Title: Cavia porcellus Microtubule-associated protein (Mapt)

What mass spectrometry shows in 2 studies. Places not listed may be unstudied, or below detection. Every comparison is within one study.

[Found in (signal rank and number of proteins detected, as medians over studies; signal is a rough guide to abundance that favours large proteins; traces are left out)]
- retina; no. 510 of 6600 (1 study)
- choroid; no. 3200 of 6700 (1 study)

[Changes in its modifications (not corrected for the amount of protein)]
- S326 phosphorylation (XP_013003797.1): aortic constriction plus isoproterenol heart failure vs sham control, in left ventricle free wall of guinea pig hearts: 1.6× lower (n=4)